## Myh15 – Myosin, heavy chain 15, Mus musculus [E9Q264]

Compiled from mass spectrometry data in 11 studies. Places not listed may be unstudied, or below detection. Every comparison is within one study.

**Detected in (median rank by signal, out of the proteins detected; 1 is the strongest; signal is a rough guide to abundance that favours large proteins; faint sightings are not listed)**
- quadriceps muscle — #510 of 2600 (2 studies, 200 to 830)
- tendon — #480 of 2300 (1 study)
- right ventricle — #760 of 5000 (2 studies, 140 to 1400)
- triceps brachii muscle — #510 of 2000 (1 study)
- left ventricle — #910 of 4900 (2 studies, 110 to 1700)
- cardiomyocytes — #490 of 910 (1 study)
- ileum — #710 of 1600 (1 study)
- right atrium — #2000 of 5500 (1 study)
- tibialis anterior muscle — #1300 of 1900 (2 studies, 570 to 2100)
- left atrium — #3400 of 5500 (1 study)

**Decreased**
- voluntary wheel running vs sedentary, male mice at ZT4 [biceps femoris muscle of young mice]: 1.9× (n=3)
- voluntary wheel running vs sedentary, female mice at ZT4 [biceps femoris muscle of young mice]: 3× (n=3)
- exercise training vs sedentary [triceps muscle of mice]: 1.9× (n=5)

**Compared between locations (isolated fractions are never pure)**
- left atrium vs left ventricle [heart tissue of mice]: 3.1× lower (n=3)